# Proteins in the 80S monosome fraction of human melanoma cells

Ribosomes from human melanoma cells were resolved on sucrose gradients, and the fraction holding single 80S ribosomes (one large and one small subunit together) was analysed. The cells are the control condition in a study of LISR, a long non-coding RNA that is proposed to alter core ribosome composition and support an immune-suppressive translation program.

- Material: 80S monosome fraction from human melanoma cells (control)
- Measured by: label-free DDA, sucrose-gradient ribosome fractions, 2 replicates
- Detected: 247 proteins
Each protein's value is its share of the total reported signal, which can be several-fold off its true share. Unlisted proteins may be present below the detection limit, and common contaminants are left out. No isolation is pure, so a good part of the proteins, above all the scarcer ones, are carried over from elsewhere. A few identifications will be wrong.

| symbol | protein | amount (%) | found in |
| --- | --- | --- | --- |
| MVP | Major vault protein | 11 | 2/2 |
| RPL11 | Large ribosomal subunit protein uL5 | 8.7 | 2/2 |
| RPLP0/RPLP0P6 | Large ribosomal subunit protein uL10 | 7.8 | 2/2 |
| ACTG1 | Actin, cytoplasmic 2 | 7.1 | 2/2 |
| CAV1 | Caveolin-1 | 4.1 | 2/2 |
| RACK1 | Small ribosomal subunit protein RACK1 | 3.9 | 2/2 |
| RPS4X | Small ribosomal subunit protein eS4, X isoform | 3.4 | 2/2 |
| RPL8 | Large ribosomal subunit protein uL2 | 3 | 2/2 |
| RPS3A | Small ribosomal subunit protein eS1 | 2.7 | 2/2 |
| RPSA/RPSA2 | Small ribosomal subunit protein uS2 | 2.1 | 2/2 |
| RPS3 | Small ribosomal subunit protein uS3 | 2 | 2/2 |
| RPL12 | Large ribosomal subunit protein uL11 | 1.6 | 2/2 |
| RPL5 | Large ribosomal subunit protein uL18 | 1.5 | 2/2 |
| GAPDH | Glyceraldehyde-3-phosphate dehydrogenase | 1.5 | 2/2 |
| RPS11 | Small ribosomal subunit protein uS17 | 1.3 | 2/2 |
| RPL17 | Large ribosomal subunit protein uL22 | 1.2 | 2/2 |
| RPL35A | Large ribosomal subunit protein eL33 | 1.1 | 2/2 |
| RPS14 | Small ribosomal subunit protein uS11 | 1.1 | 2/2 |
| RPL7 | Large ribosomal subunit protein uL30 | 1.1 | 2/2 |
| RPS7 | Small ribosomal subunit protein eS7 | 1 | 2/2 |
| RPL10A | Large ribosomal subunit protein uL1 | 0.99 | 1/2 |
| RPS5 | Small ribosomal subunit protein uS7 | 0.98 | 2/2 |
| VDAC1 | Non-selective voltage-gated ion channel VDAC1 | 0.98 | 2/2 |
| CKAP4 | Cytoskeleton-associated protein 4 | 0.94 | 2/2 |
| NCL | Nucleolin | 0.88 | 2/2 |
| HNRNPM | Heterogeneous nuclear ribonucleoprotein M | 0.85 | 2/2 |
| RFC4 | Replication factor C subunit 4 | 0.76 | 2/2 |
| TUBA1B | Tubulin alpha-1B chain | 0.75 | 2/2 |
| RPS15A | Small ribosomal subunit protein uS8 | 0.72 | 2/2 |
| RPL13A/RPL13AP3 | Large ribosomal subunit protein uL13 | 0.7 | 2/2 |
| HSPA8 | Heat shock cognate 71 kDa protein | 0.69 | 2/2 |
| RPL4 | Large ribosomal subunit protein uL4 | 0.66 | 2/2 |
| RPL9 | Large ribosomal subunit protein uL6 | 0.57 | 2/2 |
| PARP4 | Protein mono-ADP-ribosyltransferase PARP4 | 0.53 | 2/2 |
| SLC25A5 | ADP/ATP translocase 2 | 0.53 | 1/2 |
| SDCBP | Syntenin-1 | 0.51 | 2/2 |
| PHB2 | Prohibitin-2 | 0.46 | 2/2 |
| STOM | Stomatin | 0.44 | 2/2 |
| ATP6V0D1 | V-type proton ATPase subunit d 1 | 0.43 | 2/2 |
| SEC61B | Protein transport protein Sec61 subunit beta | 0.41 | 2/2 |
| RPL23A | Large ribosomal subunit protein uL23 | 0.41 | 2/2 |
| IGF2BP3 | Insulin-like growth factor 2 mRNA-binding protein 3 | 0.41 | 2/2 |
| ENO1 | Alpha-enolase | 0.4 | 2/2 |
| VDAC2 | Non-selective voltage-gated ion channel VDAC2 | 0.4 | 2/2 |
| ERLIN2 | Erlin-2 | 0.38 | 1/2 |
| VIM | Vimentin | 0.37 | 1/2 |
| EEF1A1P5/EEF1A1/EEF1A2 | Putative elongation factor 1-alpha-like 3 | 0.34 | 2/2 |
| RRBP1 | Ribosome-binding protein 1 | 0.34 | 2/2 |
| CD44 | CD44 antigen | 0.33 | 2/2 |
| RPL3 | Large ribosomal subunit protein uL3 | 0.33 | 1/2 |
| RPL14 | Large ribosomal subunit protein eL14 | 0.31 | 1/2 |
| RPS8 | Small ribosomal subunit protein eS8 | 0.3 | 2/2 |
| RPL31 | Large ribosomal subunit protein eL31 | 0.29 | 2/2 |
| RPL15 | Large ribosomal subunit protein eL15 | 0.29 | 2/2 |
| RPL23 | Large ribosomal subunit protein uL14 | 0.27 | 1/2 |
| RPL18A | Large ribosomal subunit protein eL20 | 0.27 | 1/2 |
| SEC61A1 | Protein transport protein Sec61 subunit alpha isoform 1 | 0.27 | 1/2 |
| HSPA5 | Endoplasmic reticulum chaperone BiP | 0.27 | 2/2 |
| UBC | Polyubiquitin-C | 0.26 | 1/2 |
| RPL22 | Large ribosomal subunit protein eL22 | 0.24 | 1/2 |
| BAG2 | BAG family molecular chaperone regulator 2 | 0.24 | 2/2 |
| YWHAZ | 14-3-3 protein zeta/delta | 0.23 | 2/2 |
| PRDX1 | Peroxiredoxin-1 | 0.23 | 1/2 |
| RPS2 | Small ribosomal subunit protein uS5 | 0.23 | 2/2 |
| ATP5F1A | ATP synthase F(1) complex subunit alpha, mitochondrial | 0.22 | 2/2 |
| GNAI2 | Guanine nucleotide-binding protein G(i) subunit alpha-2 | 0.22 | 2/2 |
| RPLP2 | Large ribosomal subunit protein P2 | 0.22 | 1/2 |
| PGAM5 | Serine/threonine-protein phosphatase PGAM5, mitochondrial | 0.22 | 2/2 |
| GNB2 | Guanine nucleotide-binding protein G(I)/G(S)/G(T) subunit beta-2 | 0.21 | 1/2 |
| RPS21 | Small ribosomal subunit protein eS21 | 0.21 | 2/2 |
| RPN1 | Dolichyl-diphosphooligosaccharide--protein glycosyltransferase subunit 1 | 0.2 | 2/2 |
| RPS18 | Small ribosomal subunit protein uS13 | 0.2 | 2/2 |
| LDHA | L-lactate dehydrogenase A chain | 0.19 | 2/2 |
| LRRC59 | Leucine-rich repeat-containing protein 59 | 0.19 | 2/2 |
| SSR1 | Translocon-associated protein subunit alpha | 0.18 | 1/2 |
| ELAVL1 | ELAV-like protein 1 | 0.18 | 2/2 |
| IGF2BP1 | Insulin-like growth factor 2 mRNA-binding protein 1 | 0.17 | 2/2 |
| ALDOA | Fructose-bisphosphate aldolase A | 0.17 | 2/2 |
| SSR4 | Translocon-associated protein subunit delta | 0.17 | 1/2 |
| EIF6 | Eukaryotic translation initiation factor 6 | 0.16 | 1/2 |
| ERLIN1 | Erlin-1 | 0.15 | 1/2 |
| RPS19 | Small ribosomal subunit protein eS19 | 0.15 | 1/2 |
| MYH9 | Myosin-9 | 0.15 | 1/2 |
| RPS16 | Small ribosomal subunit protein uS9 | 0.15 | 2/2 |
| RPS9 | Small ribosomal subunit protein uS4 | 0.14 | 1/2 |
| RPL10 | Ribosomal protein L10 | 0.14 | 1/2 |
| ATP5F1B | ATP synthase F(1) complex subunit beta, mitochondrial | 0.13 | 2/2 |
| PHB1 | Prohibitin 1 | 0.13 | 2/2 |
| DAD1 | Dolichyl-diphosphooligosaccharide--protein glycosyltransferase subunit DAD1 | 0.12 | 1/2 |
| MRPS22 | Small ribosomal subunit protein mS22 | 0.12 | 2/2 |
| HSPD1 | 60 kDa heat shock protein, mitochondrial | 0.12 | 2/2 |
| TUBB | Tubulin beta chain | 0.12 | 1/2 |
| YBX1 | Y-box-binding protein 1 | 0.11 | 1/2 |
| RAB1A | Ras-related protein Rab-1A | 0.11 | 1/2 |
| SPATS2L | SPATS2-like protein | 0.11 | 1/2 |
| RPL30 | Large ribosomal subunit protein eL30 | 0.11 | 1/2 |
| NT5E | 5'-nucleotidase | 0.1 | 2/2 |
| TUBB4B/TUBB4A | Tubulin beta-4B chain | 0.1 | 2/2 |
| RPL18 | Large ribosomal subunit protein eL18 | 0.1 | 2/2 |
| TBL2 | Transducin beta-like protein 2 | 0.1 | 1/2 |
| CD63 | CD63 antigen | 0.1 | 1/2 |
| CAVIN1 | Caveolae-associated protein 1 | 0.099 | 1/2 |
| ATP1A1 | Sodium/potassium-transporting ATPase subunit alpha-1 | 0.099 | 2/2 |
| PABPC1 | Polyadenylate-binding protein 1 | 0.098 | 2/2 |
| DDOST | Dolichyl-diphosphooligosaccharide--protein glycosyltransferase 48 kDa subunit | 0.098 | 1/2 |
| MTDH | Protein LYRIC | 0.097 | 2/2 |
| S100A8 | Protein S100-A8 | 0.094 | 1/2 |
| TMED10 | Transmembrane emp24 domain-containing protein 10 | 0.093 | 1/2 |
| RAB5C | Ras-related protein Rab-5C | 0.092 | 2/2 |
| RPN2 | Dolichyl-diphosphooligosaccharide--protein glycosyltransferase subunit 2 | 0.092 | 1/2 |
| STAU1 | Double-stranded RNA-binding protein Staufen homolog 1 | 0.091 | 1/2 |
| PRPF19 | Pre-mRNA-processing factor 19 | 0.089 | 1/2 |
| AXL | Tyrosine-protein kinase receptor UFO | 0.088 | 1/2 |
| RUVBL2 | RuvB-like 2 | 0.086 | 1/2 |
| RFC3 | Replication factor C subunit 3 | 0.086 | 2/2 |
| RAB21 | Ras-related protein Rab-21 | 0.084 | 1/2 |
| MT-CO2 | Cytochrome c oxidase subunit 2 | 0.08 | 1/2 |
| BCAP31 | B-cell receptor-associated protein 31 | 0.08 | 1/2 |
| EMD | Emerin | 0.079 | 1/2 |
| RPL24 | Large ribosomal subunit protein eL24 | 0.079 | 1/2 |
| EIF4A3 | Eukaryotic initiation factor 4A-III | 0.078 | 1/2 |
| RAB1B | Ras-related protein Rab-1B | 0.077 | 1/2 |
| TMEM43 | Transmembrane protein 43 | 0.076 | 1/2 |
| ITGA3 | Integrin alpha-3 | 0.075 | 1/2 |
| PODXL | Podocalyxin | 0.074 | 1/2 |
| RPS27 | Small ribosomal subunit protein eS27 | 0.074 | 1/2 |
| VAMP3/VAMP2 | Vesicle-associated membrane protein 3 | 0.074 | 1/2 |
| ATP6V1A | V-type proton ATPase catalytic subunit A | 0.072 | 2/2 |
| RRAS | Ras-related protein R-Ras | 0.069 | 1/2 |
| DHX30 | ATP-dependent RNA helicase DHX30 | 0.068 | 2/2 |
| SCARB2 | Lysosome membrane protein 2 | 0.068 | 1/2 |
| IKBIP | Inhibitor of nuclear factor kappa-B kinase-interacting protein | 0.067 | 1/2 |
| VAPB | Vesicle-associated membrane protein-associated protein B/C | 0.067 | 2/2 |
| TPI1 | Triosephosphate isomerase | 0.067 | 1/2 |
| PWP1 | Periodic tryptophan protein 1 homolog | 0.066 | 1/2 |
| VAPA | Vesicle-associated membrane protein-associated protein A | 0.066 | 1/2 |
| GYG1 | Glycogenin-1 | 0.065 | 1/2 |
| VCP | Transitional endoplasmic reticulum ATPase | 0.063 | 2/2 |
| RAB7A | Ras-related protein Rab-7a | 0.063 | 1/2 |
| CANX | Calnexin | 0.063 | 2/2 |
| RPS23 | Small ribosomal subunit protein uS12 | 0.063 | 1/2 |
| HLA-C | HLA class I histocompatibility antigen, C alpha chain | 0.062 | 1/2 |
| RAB14 | Ras-related protein Rab-14 | 0.062 | 1/2 |
| UQCRC1 | Cytochrome b-c1 complex subunit 1, mitochondrial | 0.059 | 1/2 |
| SEC22B | Vesicle-trafficking protein SEC22b | 0.059 | 1/2 |
| ATP5F1C | ATP synthase F(1) complex subunit gamma, mitochondrial | 0.057 | 1/2 |
| SPCS3 | Signal peptidase complex subunit 3 | 0.056 | 1/2 |
| ITGB1 | Integrin beta-1 | 0.054 | 1/2 |
| HSP90AB1/HSP90AB3P | Heat shock protein HSP 90-beta | 0.053 | 1/2 |
| FLOT1 | Flotillin-1 | 0.051 | 1/2 |
| ATP1B3 | Sodium/potassium-transporting ATPase subunit beta-3 | 0.05 | 1/2 |
| CALR | Calreticulin | 0.049 | 1/2 |
| RPS6 | Small ribosomal subunit protein eS6 | 0.048 | 1/2 |
| RFC2 | Replication factor C subunit 2 | 0.048 | 1/2 |
| RTN4 | Reticulon-4 | 0.048 | 1/2 |
| ATAD3A | ATPase family AAA domain-containing protein 3A | 0.048 | 1/2 |
| DDX5 | Probable ATP-dependent RNA helicase DDX5 | 0.046 | 1/2 |
| EPHA2 | Ephrin type-A receptor 2 | 0.045 | 1/2 |
| PRKRA | Interferon-inducible double-stranded RNA-dependent protein kinase activator A | 0.045 | 1/2 |
| LMAN1 | Protein ERGIC-53 | 0.043 | 1/2 |
| ASPH | Aspartyl/asparaginyl beta-hydroxylase | 0.043 | 1/2 |
| MRPS5 | Small ribosomal subunit protein uS5m | 0.043 | 2/2 |
| DDX3X | ATP-dependent RNA helicase DDX3X | 0.041 | 1/2 |
| IFITM3 | Interferon-induced transmembrane protein 3 | 0.041 | 1/2 |
| TOP1 | DNA topoisomerase 1 | 0.041 | 1/2 |
| IMMT | MICOS complex subunit MIC60 | 0.041 | 2/2 |
| CYB5R3 | NADH-cytochrome b5 reductase 3 | 0.04 | 1/2 |
| UQCRC2 | Cytochrome b-c1 complex subunit 2, mitochondrial | 0.039 | 2/2 |
| PCBP2/PCBP3 | Poly(rC)-binding protein 2 | 0.038 | 1/2 |
| YWHAE | 14-3-3 protein epsilon | 0.036 | 1/2 |
| PABPC4 | Polyadenylate-binding protein 4 | 0.035 | 1/2 |
| RPL34 | Large ribosomal subunit protein eL34 | 0.034 | 1/2 |
| SRP68 | Signal recognition particle subunit SRP68 | 0.034 | 1/2 |
| TMCO1 | Calcium load-activated calcium channel | 0.034 | 1/2 |
| KTN1 | Kinectin | 0.034 | 1/2 |
| HNRNPC | Heterogeneous nuclear ribonucleoproteins C1/C2 | 0.033 | 1/2 |
| FLOT2 | Flotillin-2 | 0.033 | 1/2 |
| MAP7D1 | MAP7 domain-containing protein 1 | 0.033 | 1/2 |
| GPX8 | Probable glutathione peroxidase 8 | 0.032 | 1/2 |
| APMAP | Adipocyte plasma membrane-associated protein | 0.031 | 1/2 |
| ANXA2/ANXA2P2 | Annexin A2 | 0.03 | 1/2 |
| P4HB | Protein disulfide-isomerase | 0.03 | 1/2 |
| NCLN | BOS complex subunit NCLN | 0.03 | 1/2 |
| EMC7 | Endoplasmic reticulum membrane protein complex subunit 7 | 0.029 | 1/2 |
| RAB2A/RAB2B | Ras-related protein Rab-2A | 0.029 | 1/2 |
| LAMP1 | Lysosome-associated membrane glycoprotein 1 | 0.028 | 1/2 |
| HADHB | Trifunctional enzyme subunit beta, mitochondrial | 0.028 | 1/2 |
| GOLIM4 | Golgi integral membrane protein 4 | 0.028 | 1/2 |
| OSTC | Oligosaccharyltransferase complex subunit OSTC | 0.028 | 1/2 |
| TFRC | Transferrin receptor protein 1 | 0.028 | 2/2 |
| ZC3HAV1 | Zinc finger CCCH-type antiviral protein 1 | 0.028 | 2/2 |
| CCDC47 | PAT complex subunit CCDC47 | 0.027 | 1/2 |
| CEP131 | Centrosomal protein of 131 kDa | 0.026 | 1/2 |
| MLEC | Malectin | 0.025 | 1/2 |
| TRIM28 | Transcription intermediary factor 1-beta | 0.025 | 1/2 |
| EEF2 | Elongation factor 2 | 0.025 | 1/2 |
| GNG12 | Guanine nucleotide-binding protein G(I)/G(S)/G(O) subunit gamma-12 | 0.024 | 1/2 |
| PLIN3 | Perilipin-3 | 0.024 | 1/2 |
| GNA11 | Guanine nucleotide-binding protein subunit alpha-11 | 0.022 | 1/2 |
| HADHA | Trifunctional enzyme subunit alpha, mitochondrial | 0.021 | 2/2 |
| ANXA1 | Annexin A1 | 0.021 | 1/2 |
| CDH13 | Cadherin-13 | 0.021 | 1/2 |
| RBM4/RBM4B | RNA-binding protein 4 | 0.02 | 1/2 |
| HSP90B1 | Endoplasmin | 0.02 | 1/2 |
| SRP72 | Signal recognition particle subunit SRP72 | 0.019 | 1/2 |
| DNAJA2 | DnaJ homolog subfamily A member 2 | 0.019 | 1/2 |
| PKM | Pyruvate kinase PKM | 0.018 | 1/2 |
| EIF4A1 | Eukaryotic initiation factor 4A-I | 0.018 | 1/2 |
| PDCD6IP | Programmed cell death 6-interacting protein | 0.018 | 1/2 |
| EMC2 | ER membrane protein complex subunit 2 | 0.018 | 1/2 |
| TOR1AIP1 | Torsin-1A-interacting protein 1 | 0.017 | 1/2 |
| MYADM | Myeloid-associated differentiation marker | 0.017 | 1/2 |
| FLNA | Filamin-A | 0.016 | 1/2 |
| RPS28 | Small ribosomal subunit protein eS28 | 0.015 | 1/2 |
| SCFD1 | Sec1 family domain-containing protein 1 | 0.015 | 1/2 |
| CEP170 | Centrosomal protein of 170 kDa | 0.014 | 1/2 |
| EIF3F | Eukaryotic translation initiation factor 3 subunit F | 0.014 | 1/2 |
| JUP | Junction plakoglobin | 0.014 | 2/2 |
| DSG2 | Desmoglein-2 | 0.014 | 1/2 |
| PCNA | Proliferating cell nuclear antigen | 0.013 | 1/2 |
| SRPRB | Signal recognition particle receptor subunit beta | 0.013 | 1/2 |
| DHX29 | ATP-dependent RNA helicase DHX29 | 0.012 | 1/2 |
| ATP2B4/ATP2B3 | Plasma membrane calcium-transporting ATPase 4 | 0.012 | 1/2 |
| EIF3I | Eukaryotic translation initiation factor 3 subunit I | 0.012 | 1/2 |
| DSP | Desmoplakin | 0.012 | 1/2 |
| FKBP8 | Peptidyl-prolyl cis-trans isomerase FKBP8 | 0.012 | 1/2 |
| PLEC | Plectin | 0.012 | 1/2 |
| NCEH1 | Neutral cholesterol ester hydrolase 1 | 0.011 | 1/2 |
| EEF1G | Elongation factor 1-gamma | 0.011 | 1/2 |
| PSMA3 | Proteasome subunit alpha type-3 | 0.011 | 1/2 |
| HM13 | Signal peptide peptidase | 0.011 | 1/2 |
| ZNF622 | Cytoplasmic 60S subunit biogenesis factor ZNF622 | 0.01 | 1/2 |
| ABCF1 | ATP-binding cassette sub-family F member 1 | 0.0091 | 1/2 |
| LRPPRC | Leucine-rich PPR motif-containing protein, mitochondrial | 0.0086 | 1/2 |
| GLG1 | Golgi apparatus protein 1 | 0.0086 | 1/2 |
| PLOD3 | Multifunctional procollagen lysine hydroxylase and glycosyltransferase LH3 | 0.0078 | 1/2 |
| POR | NADPH--cytochrome P450 reductase | 0.0076 | 1/2 |
| MRPL44 | Large ribosomal subunit protein mL44 | 0.0076 | 1/2 |
| GOT2 | Aspartate aminotransferase, mitochondrial | 0.0073 | 1/2 |
| PRRC2C | Protein PRRC2C | 0.0068 | 1/2 |
| ITGA2 | Integrin alpha-2 | 0.0066 | 1/2 |
| DNAJC13 | DnaJ homolog subfamily C member 13 | 0.006 | 1/2 |
| HSD17B4 | Peroxisomal multifunctional enzyme type 2 | 0.0057 | 1/2 |
| RARS1 | Arginine--tRNA ligase, cytoplasmic | 0.0055 | 1/2 |
| EIF3L | Eukaryotic translation initiation factor 3 subunit L | 0.0055 | 1/2 |
| MRPL13 | Large ribosomal subunit protein uL13m | 0.003 | 1/2 |
| PRKDC | DNA-dependent protein kinase catalytic subunit | 0.0029 | 1/2 |

Proteins of both ribosomal subunits are abundant, alongside major vault protein, the largest entry, whose large particles co-sediment in this region. Caveolin-1, VDAC1 and ER membrane proteins such as SEC61B, RRBP1 and the erlins also appear. They likely come from membrane fragments that travel with ribosomes in the gradient.